# Bordetella pertussis BP0667, AsnC-family transcriptional regulator

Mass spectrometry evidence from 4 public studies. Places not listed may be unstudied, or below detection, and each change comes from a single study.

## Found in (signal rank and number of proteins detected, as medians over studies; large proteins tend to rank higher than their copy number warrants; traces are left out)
cultured cells: #480 of 1500 (3 studies, 350 to 540)

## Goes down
Bordetella pertussis Tohama I cultured in Steiner-Scholte medium | hfq deletion vs wild type, both in iron-depleted medium | quantified only in WT iron-depleted (n=4)
Bordetella pertussis Tohama I cultured in Steiner-Scholte medium | iron-depleted vs iron-replete medium, hfq mutant | quantified only in hfq mutant iron-replete (n=4)